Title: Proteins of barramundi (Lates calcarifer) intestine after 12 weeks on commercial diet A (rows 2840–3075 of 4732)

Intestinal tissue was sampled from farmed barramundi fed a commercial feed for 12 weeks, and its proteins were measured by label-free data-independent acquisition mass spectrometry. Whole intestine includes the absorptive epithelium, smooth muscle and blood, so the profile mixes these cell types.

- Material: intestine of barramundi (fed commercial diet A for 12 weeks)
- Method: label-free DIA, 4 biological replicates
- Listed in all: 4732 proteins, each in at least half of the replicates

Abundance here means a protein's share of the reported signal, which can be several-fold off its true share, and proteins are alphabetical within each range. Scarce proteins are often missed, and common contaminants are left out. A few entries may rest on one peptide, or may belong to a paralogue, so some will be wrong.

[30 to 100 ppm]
symbol	accession	name
CLDN7	A0A4W6F4C1	Claudin
CTSH	A0A4W6CA83	Pro-cathepsin H
ITGA4	A0A4W6DI89	Integrin subunit alpha 4
SCRN3	A0A4W6EAA0	Secernin 3

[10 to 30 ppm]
gene or accession	accession	protein name
A0A4W6BHZ4	A0A4W6BHZ4	Uncharacterized protein
A0A4W6BJT7	A0A4W6BJT7	Ig-like domain-containing protein
A0A4W6BKI3	A0A4W6BKI3	N-terminal asparagine amidase
A0A4W6BMF1	A0A4W6BMF1	Junctional adhesion molecule A (Junctional adhesion molecule 1)
A0A4W6BWF7	A0A4W6BWF7	B30.2/SPRY domain-containing protein
A0A4W6BWH1	A0A4W6BWH1	Uncharacterized protein
A0A4W6BXD5	A0A4W6BXD5	BAAT/Acyl-CoA thioester hydrolase C-terminal domain-containing protein
A0A4W6BYS3	A0A4W6BYS3	Ig-like domain-containing protein
A0A4W6C505	A0A4W6C505	Peptidase S1 domain-containing protein
A0A4W6CAI2	A0A4W6CAI2	Uncharacterized protein
A0A4W6CLF8	A0A4W6CLF8	TLDc domain-containing protein
A0A4W6CVG9	A0A4W6CVG9	Utrophin
A0A4W6CXG0	A0A4W6CXG0	VWFA domain-containing protein
A0A4W6DP17	A0A4W6DP17	Tyrosine-protein kinase (EC 2.7.10.2)
A0A4W6DRY6	A0A4W6DRY6	Peptidase M60 domain-containing protein
A0A4W6E1S2	A0A4W6E1S2	Putative WW-binding domain-containing protein
A0A4W6E863	A0A4W6E863	Ras-related protein Rab-3
A0A4W6EH67	A0A4W6EH67	von Willebrand factor A domain containing 11
A0A4W6EHQ9	A0A4W6EHQ9	Hexokinase-1 (EC 2.7.1.1) (Hexokinase type I)
A0A4W6EIG0	A0A4W6EIG0	Apolipoprotein A-IV a
A0A4W6F6W6	A0A4W6F6W6	AIG1-type G domain-containing protein
A0A4W6FEV7	A0A4W6FEV7	Coiled-coil domain containing 138
A0A4W6FHA9	A0A4W6FHA9	LIM zinc-binding domain-containing protein
A0A4W6FHX4	A0A4W6FHX4	Si:ch211-15p9.2
A0A4W6FLJ8	A0A4W6FLJ8	Ig-like domain-containing protein
A0A4W6FM20	A0A4W6FM20	Ig-like domain-containing protein
A0A4W6G858	A0A4W6G858	Ig-like domain-containing protein
ABCF2	A0A4W6D1R1	ATP-binding cassette, sub-family F (GCN20), member 2a
ACOT8	A0A4W6D489	palmitoyl-CoA hydrolase (EC 3.1.2.2)
ADAP2	A0A4W6FQZ8	ArfGAP with dual PH domains 2
ADD2	A0A4W6E8W6	Adducin 2 (beta)
ADPGK	A0A4W6C111	ADP-dependent glucokinase
AGT	A0A4W6DNB8	Angiotensinogen (Serpin A8)
AIP	A0A4W6BR18	peptidylprolyl isomerase (EC 5.2.1.8)
APIP	A0A4W6ELW3	Methylthioribulose-1-phosphate dehydratase (MTRu-1-P dehydratase) (EC 4.2.1.109) (APAF1-interacting protein homolog)
APOH	A0A4W6FSV5	Beta-2-glycoprotein 1 (Apolipoprotein H) (Beta-2-glycoprotein I)
apool	A0A4W6BYM3	MICOS complex subunit
ARFGAP2	A0A4W6CB61	ADP-ribosylation factor GTPase-activating protein 2 (Zinc finger protein 289)
ARHGAP5	A0A4W6CL43	Rho GTPase activating protein 5
atp6v1e1b	A0A4W6FEC4	ATPase H+ transporting V1 subunit E1b
ATP6V1G1	A0A4W6CQ65	V-type proton ATPase subunit G
ATP8	Q3IA72	ATP synthase protein 8
BTF3	A0A4W6F3K0	Transcription factor BTF3
cab39l1	A0A4W6FQK2	Calcium binding protein 39, like 1
CAMK1	A0A4W6DJL0	Calcium/calmodulin dependent protein kinase I
card19	A0A4W6EVT8	Caspase recruitment domain family, member 19
CASKIN2	A0A4W6FGG0	CASK interacting protein 2
CDK11A	A0A4W6BNC6	Cyclin-dependent kinase 11B
CHD4	A0A4W6FKL3	DNA helicase (EC 3.6.4.12)
CHUK	A0A4W6E1U5	Inhibitor of nuclear factor kappa-B kinase subunit alpha (EC 2.7.11.10) (Nuclear factor NF-kappa-B inhibitor kinase alpha)
COPS6	A0A4W6FC58	COP9 signalosome complex subunit 6
CSTF1	A0A4W6D3N2	Cleavage stimulation factor 50 kDa subunit
ctsl.1	A0A4W6EQ93	Cathepsin L.1
CUL2	A0A4W6G7K0	Cullin 2
CUL4A	A0A4W6D7V2	Cullin 4A
CYBC1	A0A4W6C0Y8	Essential for reactive oxygen species protein
DBT	A0A4W6FV86	Dihydrolipoamide acetyltransferase component of pyruvate dehydrogenase complex (EC 2.3.1.-)
DHX8	A0A4W6GB29	RNA helicase (EC 3.6.4.13)
DLG3	A0A4W6EV20	Discs large MAGUK scaffold protein 3
DMGDH	A0A4W6CZE0	Dimethylglycine dehydrogenase
DNAJC11	A0A4W6DL60	DnaJ (Hsp40) homolog, subfamily C, member 11a
DOCK10	A0A4W6EBS0	Dedicator of cytokinesis 10
DTD1	A0A4W6BKC9	D-aminoacyl-tRNA deacylase (EC 3.1.1.96)
DUS3L	A0A4W6C570	tRNA-dihydrouridine(47) synthase
EBP	A0A4W6DCX1	cholestenol Delta-isomerase (EC 5.3.3.5) (Cholestenol Delta-isomerase) (Delta(8)-Delta(7) sterol isomerase)
EEF1D	A0A4W6FAZ1	Elongation factor 1-delta
EIF1AX	A0A4W6G2A5	Eukaryotic translation initiation factor 4C
EIF4B	A0A4W6C604	Eukaryotic translation initiation factor 4Bb
EIF4E3	A0A4W6FWK6	Eukaryotic translation initiation factor 4E family member 3
ELMO3	A0A4W6DBX8	Engulfment and cell motility 3
ELMOD2	A0A4W6BXR4	ELMO/CED-12 domain containing 2
engase	A0A4W6EY63	mannosyl-glycoprotein endo-beta-N-acetylglucosaminidase (EC 3.2.1.96)
ewsr1b	A0A4W6G9Z2	EWS RNA-binding protein 1b
EXOSC4	A0A4W6D4U1	Exosome component 4
FAM136A	A0A4W6BY43	Protein FAM136A
FAM3C	A0A4W6E5B0	Protein FAM3C
FGG	A0A4W6EU71	Fibrinogen gamma chain
FKBP5	A0A4W6D633	peptidylprolyl isomerase (EC 5.2.1.8)
GDPD1	A0A4W6BQF4	Glycerophosphodiester phosphodiesterase domain containing 1
GNAI3	A0A4W6CIN0	Guanine nucleotide-binding protein G(i) subunit alpha-3 (G(i) alpha-3)
GNL1	A0A4W6C7K7	Guanine nucleotide-binding protein-like 1
gnsb	A0A4W6EPN8	N-acetylglucosamine-6-sulfatase (EC 3.1.6.14) (Glucosamine-6-sulfatase)
GOLGA7	A0A4W6G550	Golgin subfamily A member 7
GORASP2	A0A4W6C9C2	Golgi reassembly stacking protein 2
GPAA1	A0A4W6D4V0	Glycosylphosphatidylinositol anchor attachment 1
grk5l	A0A4W6FTJ2	G protein-coupled receptor kinase (EC 2.7.11.-)
GRWD1	A0A4W6D3P5	Glutamate-rich WD repeat-containing protein 1
H1-0	A0A4W6G0X6	H1.0 linker histone
HDGF	A0A4W6CDZ3	Heparin binding growth factor
HMGCS1	A0A4W6F7T7	Hydroxymethylglutaryl-CoA synthase (HMG-CoA synthase) (EC 2.3.3.10) (3-hydroxy-3-methylglutaryl coenzyme A synthase)
HMOX2	A0A4W6BPF2	heme oxygenase (biliverdin-producing) (EC 1.14.14.18)
HNF4A	A0A4W6D2T9	Hepatocyte nuclear factor 4, alpha
hnf4g	A0A4W6FS38	Hepatocyte nuclear factor 4, gamma
HNRNPA0	A0A4W6FZS5	Heterogeneous nuclear ribonucleoprotein A0
HRAS	A0A4W6ESU1	GTPase NRas (EC 3.6.5.2) (Transforming protein N-Ras)
HSPG2	A0A4W6FNJ1	Heparan sulfate proteoglycan 2
IFT172	A0A4W6DEL6	Intraflagellar transport 172
INPP4A	A0A4W6DIP8	phosphatidylinositol-3,4-bisphosphate 4-phosphatase (EC 3.1.3.66)
KCTD6	A0A4W6BKK6	BTB domain-containing protein
KHSRP	A0A4W6CID0	KH-type splicing regulatory protein
KIF13B	A0A4W6CJY9	Kinesin family member 13B
KYNU	A0A4W6ETL4	Kynureninase (EC 3.7.1.3) (L-kynurenine hydrolase)
LANCL2	A0A4W6EHK5	LanC lantibiotic synthetase component C-like 2 (bacterial)
LOC108873958	A0A4W6CN34	E3 ubiquitin-protein ligase TRIM21-like
LOC108873960	A0A4W6CN61	E3 ubiquitin-protein ligase TRIM21-like
LOC108874072	A0A4W6C426	Scavenger receptor class B, member 2a
LOC108875314	A0A4W6DZF2	Ras-related protein Rab-14
LOC108879544	A0A4W6F9W7	Peptidase S1 domain-containing protein
LOC108880662	A0A4W6CUY2	Complement component 1, r subcomponent
LOC108880692	A0A4W6BYS8	Ig-like domain-containing protein
LOC108882983	A0A4W6ECY5	Cytochrome c, somatic b
LOC108883734	A0A4W6FJB4	RRM domain-containing protein
LOC108884107	A0A4W6C910	small monomeric GTPase (EC 3.6.5.2)
LOC108884547	A0A4W6DAX4	RRM domain-containing protein
LOC108884771	A0A4W6BS33	Tripartite motif-containing protein 16 isoform X1
LOC108890197	A0A4W6C1N8	Chemokine interleukin-8-like domain-containing protein
LOC108890255	A0A4W6CR17	Serine protease 1
LOC108890654	A0A4W6DVS0	CD3 gamma/delta subunit Ig-like domain-containing protein
LOC108891018	A0A4W6D0Q8	Paraoxonase (EC 3.1.1.2)
LOC108891352	A0A4W6FJQ9	SEC14-like lipid binding 8
LOC108891975	A0A4W6FCA1	C1q domain-containing protein
LOC108898287	A0A4W6E496	Cystatin domain-containing protein
LOC108898939	A0A4W6FUQ9	Translocon-associated protein subunit alpha (TRAP-alpha) (Signal sequence receptor subunit alpha)
LOC108902208	A0A4W6CJ72	Exocyst complex component Sec6
LOC127138934	A0A4W6BI22	Peptidase S1 domain-containing protein
LPCAT3	A0A4W6CH02	Lysophospholipid acyltransferase 5 (EC 2.3.1.23) (EC 2.3.1.n6)
LRRC47	A0A4W6G7G1	Leucine rich repeat containing 47
MACROH2A1	A0A4W6DNS0	MacroH2A.1 histone
MAN1A1	A0A4W6ET65	alpha-1,2-Mannosidase (EC 3.2.1.-)
MED18	A0A4W6DGA7	Mediator of RNA polymerase II transcription subunit 18 (Mediator complex subunit 18)
MEST	A0A4W6BVF0	Mesoderm specific transcript
MOCS3	A0A4W6DZH4	Adenylyltransferase and sulfurtransferase MOCS3 (Molybdenum cofactor synthesis protein 3)
MON2	A0A4W6CSM3	Protein MON2 homolog
MPC2	A0A4W6FIB5	Mitochondrial pyruvate carrier
MRPL13	A0A4W6C7S5	Mitochondrial ribosomal protein L13
MRPL51	A0A4W6DFM5	Large ribosomal subunit protein mL51 (39S ribosomal protein L51, mitochondrial)
MRPS2	A0A4W6F191	Mitochondrial ribosomal protein S2
MRPS35	A0A4W6CWD2	Mitochondrial ribosomal protein S35
mul3	A0A4W6CGB8	RING-type E3 ubiquitin transferase (EC 2.3.2.27)
MYDGF	A0A4W6FTF8	Myeloid-derived growth factor
NAA50	A0A4W6DKT4	N-alpha-acetyltransferase 50 (EC 2.3.1.258) (N-epsilon-acetyltransferase 50) (NatE catalytic subunit)
NDUFA7	A0A4W6CJC0	NADH dehydrogenase [ubiquinone] 1 alpha subcomplex subunit 7 (Complex I-B14.5a) (NADH-ubiquinone oxidoreductase subunit B14.5a)
NELFCD	A0A4W6FWJ5	Negative elongation factor complex member C/D
NF1	A0A4W6BX06	Neurofibromin 1
NFKBIE	A0A4W6EST1	Nuclear factor of kappa light polypeptide gene enhancer in B-cells inhibitor, epsilon
NIPSNAP2	A0A4W6F5V7	Nipsnap homolog 2
npb	A0A4W6CBS5	Neuropeptide B
NUDT3	A0A4W6D7E7	diphosphoinositol-polyphosphate diphosphatase (EC 3.6.1.52)
NUP155	A0A4W6CMU4	Nucleoporin 155
NUP205	A0A4W6C0C8	Nucleoporin 205
OCRL	A0A4W6FTR9	phosphoinositide 5-phosphatase (EC 3.1.3.36)
P4HA2	A0A4W6ECK3	procollagen-proline 4-dioxygenase (EC 1.14.11.2)
PARP3	A0A4W6FZW7	Poly [ADP-ribose] polymerase
PDCD10	A0A4W6DZ65	Programmed cell death 10
PDCD5	A0A4W6BYP9	Programmed cell death 5
PHF5A	A0A4W6G274	PHD finger protein 5A
PLAC8	A0A4W6C7C3	Placenta associated 8
PLCB4	A0A4W6DSK7	1-phosphatidylinositol 4,5-bisphosphate phosphodiesterase (EC 3.1.4.11)
PMPCB	A0A4W6E7Y4	Mitochondrial-processing peptidase subunit beta (EC 3.4.24.64) (Beta-MPP)
POFUT1	A0A4W6BUK3	GDP-fucose protein O-fucosyltransferase 1 (EC 2.4.1.221) (Peptide-O-fucosyltransferase 1)
PPA2	A0A4W6C740	inorganic diphosphatase (EC 3.6.1.1)
PPWD1	A0A4W6C3X4	Peptidylprolyl isomerase domain and WD repeat containing 1
proza	A0A4W6C042	Protein Z, vitamin K-dependent plasma glycoprotein a
PRPH	A0A4W6F1W2	Peripherin
PSMB6	A0A4W6BSF1	Proteasome subunit beta
PSMG3	A0A4W6CP80	Proteasome (prosome, macropain) assembly chaperone 3
PTPN2	A0A4W6EUU7	Tyrosine-protein phosphatase non-receptor type (EC 3.1.3.48)
RABGGTB	A0A4W6FUW2	Geranylgeranyl transferase type-2 subunit beta (EC 2.5.1.60)
RALA	A0A4W6DYH7	V-ral simian leukemia viral oncogene homolog Aa (ras related)
RANBP2	A0A4W6FI13	RAN binding protein 2
RBM45	A0A4W6C1G6	RNA binding motif protein 45
rbp5	A0A4W6CU64	Retinol binding protein 1a, cellular
RCC2	A0A4W6E8P0	Regulator of chromosome condensation 2
RENBP	A0A4W6CXX6	N-acylglucosamine 2-epimerase (EC 5.1.3.8) (GlcNAc 2-epimerase) (N-acetyl-D-glucosamine 2-epimerase) (Renin-binding protein)
RHOT2	A0A4W6G162	Mitochondrial Rho GTPase (EC 3.6.5.-)
ripk1l	A0A4W6D6Q0	Receptor (TNFRSF)-interacting serine-threonine kinase 1, like
rtraf	A0A4W6C1P9	RNA transcription, translation and transport factor protein
SARS2	A0A4W6DFB0	serine--tRNA ligase (EC 6.1.1.11) (Seryl-tRNA synthetase)
SEL1L	A0A4W6ERA5	SEL1L adaptor subunit of ERAD E3 ubiquitin ligase
septin12	A0A4W6DY49	Septin-type G domain-containing protein
SF3B4	A0A4W6DZW9	Splicing factor 3b, subunit 4
shbg	A0A4W6CUF5	Sex hormone-binding globulin
si:ch211-161h7.8	A0A4W6DL99	Rhodanese domain-containing protein
si:ch73-234b20.5	A0A4W6CXE2	Si:ch73-234b20.5
SIK3	A0A4W6DTB9	non-specific serine/threonine protein kinase (EC 2.7.11.1)
SKIC2	A0A4W6ENJ6	SKI2 subunit of superkiller complex
SKP1	A0A4W6DSS5	S-phase kinase-associated protein 1
slc25a40	A0A4W6BRM2	Probable mitochondrial glutathione transporter SLC25A40 (Solute carrier family 25 member 40)
SLC26A6	A0A4W6G7L2	Solute carrier family 26 member 6
SLC7A8	A0A4W6BJY1	Large neutral amino acids transporter small subunit 2 (L-type amino acid transporter 2) (Solute carrier family 7 member 8)
SMAP1	A0A4W6CBT0	Small ArfGAP 1
SMS	A0A4W6CWU6	Spermine synthase
SNRPG	A0A4W6BR93	Small nuclear ribonucleoprotein G (snRNP-G)
SNTB2	A0A4W6EIP6	Syntrophin beta 2
SORT1	A0A4W6CEV2	Sortilin 1b
SPART	A0A4W6DXN9	Spartin b
SRP68	A0A4W6EZ71	Signal recognition particle subunit SRP68 (SRP68)
STRA6	A0A4W6DI15	Receptor for retinol uptake STRA6
STRIP1	A0A4W6EHI6	Striatin interacting protein 1
STRN	A0A4W6CEF2	Striatin
STX5	A0A4W6EUF9	Syntaxin 5A
SUMF2	A0A4W6F940	Sulfatase modifying factor 2
TBK1	A0A4W6EY53	TANK-binding kinase 1
TCEA1	A0A4W6F433	Transcription elongation factor
TGM1	A0A4W6CTW8	Protein-glutamine gamma-glutamyltransferase K (EC 2.3.2.13) (Epidermal TGase) (Transglutaminase K) (Transglutaminase-1)
tigarb	A0A4W6C8P2	fructose-2,6-bisphosphate 2-phosphatase (EC 3.1.3.46)
TMCO1	A0A4W6CUA0	Calcium load-activated calcium channel (CLAC channel)
TMEM258	A0A4W6DXF1	Transmembrane protein 258 (Dolichyl-diphosphooligosaccharide-protein glycosyltransferase subunit TMEM258)
TMX2	A0A4W6FTY7	Thioredoxin-related transmembrane protein 2b
TNPO3	A0A4W6DFT3	Transportin 3
TOP2B	A0A4W6FPB8	DNA topoisomerase 2 (EC 5.6.2.2)
TRMT1	A0A4W6E5N6	tRNA (guanine(26)-N(2))-dimethyltransferase (EC 2.1.1.216)
TRMT112	A0A4W6EY04	Multifunctional methyltransferase subunit TRM112-like protein (tRNA methyltransferase 112 homolog)
TRNAU1AP	A0A4W6DBC1	tRNA selenocysteine-associated protein 1
TXNIP	A0A4W6CDX4	Thioredoxin-interacting protein
UBE4B	A0A4W6CE29	Ubiquitination factor E4B, UFD2 homolog (S. cerevisiae)
UBL3	A0A4W6FJK0	Ubiquitin-like protein
UBXN6	A0A4W6D4Q4	UBX domain protein 6
UNC93A	A0A4W6EUE4	Protein unc-93 homolog A
USP10	A0A4W6EB19	Ubiquitin carboxyl-terminal hydrolase (EC 3.4.19.12)
UTP20	A0A4W6DX43	UTP20 small subunit processome component
VAC14	A0A4W6FSF2	Vac14 homolog (S. cerevisiae)
VPS26C	A0A4W6DJ05	VPS26 endosomal protein sorting factor C
VPS53	A0A4W6D1X6	Vacuolar protein sorting-associated protein 53 homolog
WARS1	A0A4W6F325	Tryptophan--tRNA ligase, cytoplasmic (EC 6.1.1.2) (Tryptophanyl-tRNA synthetase)
WDR44	A0A4W6CEW8	WD repeat-containing protein 44
WDR77	A0A4W6G394	Methylosome protein WDR77 (Methylosome protein 50) (WD repeat-containing protein 77)
WDR82	A0A4W6CBK7	WD repeat domain 82
WIPI2	A0A4W6D7Y2	WD repeat domain phosphoinositide-interacting protein 2
zgc:154075	A0A4W6G8N5	Oxidoreductase YteT
zgc:158803	A0A4W6FW54	LUC7 domain-containing protein isoform X2
ZMPSTE24	A0A4W6F3B8	CAAX prenyl protease (EC 3.4.24.84)